Title: At1g06760 – Histone H1.1, Arabidopsis thaliana

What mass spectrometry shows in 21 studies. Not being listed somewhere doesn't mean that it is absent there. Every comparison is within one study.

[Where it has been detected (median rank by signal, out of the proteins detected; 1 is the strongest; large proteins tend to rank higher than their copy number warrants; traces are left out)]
- root — #790 of 6600 (5 studies, 340 to 2100)
- shoot — #860 of 6000 (3 studies, 680 to 2400)
- whole plant — #1700 of 5600 (4 studies, 900 to 3700)
- seedling (Arabidopsis thaliana with Actinacidiphila bryophytorum) — #1200 of 2400 (1 study)
- seedling (Arabidopsis thaliana with Actinacidiphila cocklensis) — #1300 of 2400 (1 study)
- seedling — #1900 of 4700 (6 studies, 1200 to 3900)
- mature pollen — #2100 of 3700 (1 study)
- seed — #3300 of 7800 (1 study)

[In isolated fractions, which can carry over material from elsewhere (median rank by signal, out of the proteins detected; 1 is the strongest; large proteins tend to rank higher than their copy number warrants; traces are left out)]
- inflorescence, nuclei-enriched extract — #440 of 3200 (1 study)
- leaf nuclei, nuclear extract — #310 of 1600 (1 study)
- root, plasma membrane — #860 of 4800 (1 study)

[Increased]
- Arabidopsis thaliana plants; carbon starvation vs control with carbon, in atg5 knockout: 1.6x (n=4)
- Arabidopsis thaliana plants; carbon starvation vs control with carbon, in atg7 knockout: 2.2x (n=4)

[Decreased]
- Arabidopsis thaliana plants; nitrogen starvation vs control with nitrogen, in atg5 knockout: quantified only in atg5 control (n=4)
- Arabidopsis thaliana plants; nitrogen starvation vs control with nitrogen, in atg7 knockout: quantified only in atg7 control (n=4)
- Arabidopsis thaliana plants; nitrogen starvation vs control with nitrogen, in atg8 nine-gene mutant: quantified only in atg8 control (n=4)

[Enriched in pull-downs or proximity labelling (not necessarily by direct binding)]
- anti-FLAG immunoprecipitates from crosslinked nuclei of Arabidopsis thaliana seedlings; VRN1-FLAG line #37 IP vs IP in wild type without the transgene: 9.1x (n=2)
- streptavidin pull-downs from 7-day-old Arabidopsis thaliana seedlings expressing TurboID-Venus-ROP6 vs streptavidin pull-downs from 7-day-old Arabidopsis thaliana seedlings expressing TurboID-YFP; TurboID-ROP6 pull-down vs TurboID-YFP alone, both mock-treated: 7.4x (n=3)